**Os12g0623900 (5-methyltetrahydropteroyltriglutamate--homocysteine methyltransferase 1), Oryza sativa**

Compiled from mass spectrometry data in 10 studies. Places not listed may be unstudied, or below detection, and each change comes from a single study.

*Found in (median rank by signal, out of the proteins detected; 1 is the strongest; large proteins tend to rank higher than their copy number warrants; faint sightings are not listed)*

  seedling [#12 of 4200 (1 study)]
  leaf (Oryza sativa with Magnaporthe oryzae) [#29 of 2300 (1 study)]
  seed [#84 of 6000 (1 study)]
  leaf [#76 of 4500 (6 studies, 2 to 510)]
  anther [#62 of 1700 (1 study)]
  cultured cells [#74 of 1900 (1 study)]
  shoot [#110 of 4300 (1 study)]
  shoot (Oryza sativa with Rhizoctonia solani) [#120 of 4300 (1 study)]
  leaf (Oryza sativa with Schizotetranychus oryzae) [#150 of 510 (1 study)]

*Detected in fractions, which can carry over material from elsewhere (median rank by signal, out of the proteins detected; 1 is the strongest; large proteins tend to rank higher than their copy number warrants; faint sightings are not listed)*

  shoot, extracellular vesicles [#660 of 3900 (1 study)]
  shoot, extracellular vesicles (Oryza sativa with Rhizoctonia solani) [#940 of 3300 (1 study)]

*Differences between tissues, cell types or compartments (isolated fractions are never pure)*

  seed vs leaf — Oryza sativa — 2.8-fold lower (n=3)